## APZ42_015650 Nopp140 PB-like protein, Daphnia magna [A0A162NTN7]

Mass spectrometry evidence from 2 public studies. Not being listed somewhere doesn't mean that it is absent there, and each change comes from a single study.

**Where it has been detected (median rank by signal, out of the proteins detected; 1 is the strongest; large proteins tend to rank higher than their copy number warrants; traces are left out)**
  gut  #860 of 5000 (1 study)
  whole body  #1100 of 4400 (1 study)
  whole organism  #940 of 2300 (1 study)